Title: PSMB3, Proteasome subunit beta in Canis lupus [E2QX17]

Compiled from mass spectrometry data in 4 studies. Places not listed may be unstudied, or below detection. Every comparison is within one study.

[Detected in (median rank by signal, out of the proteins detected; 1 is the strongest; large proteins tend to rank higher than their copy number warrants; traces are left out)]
• endothelial colony-forming cells  rank 1000 of 7200 (1 study)
• cerebrospinal fluid  rank 620 of 1000 (1 study)
• mammary tumor  rank 900 of 2000 (1 study)

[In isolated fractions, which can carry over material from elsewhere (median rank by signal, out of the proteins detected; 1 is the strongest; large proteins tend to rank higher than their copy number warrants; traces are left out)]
• cerebrospinal fluid, SEC fraction 5  rank 210 of 1200 (1 study)
• proximal colon, mucus  rank 430 of 3200 (1 study)
• ileum, mucus  rank 430 of 3100 (1 study)
• duodenum, mucus  rank 480 of 3300 (1 study)
• distal colon, mucus  rank 510 of 3600 (1 study)
• jejunum, mucus  rank 530 of 3500 (1 study)
• cecum, mucus  rank 490 of 2700 (1 study)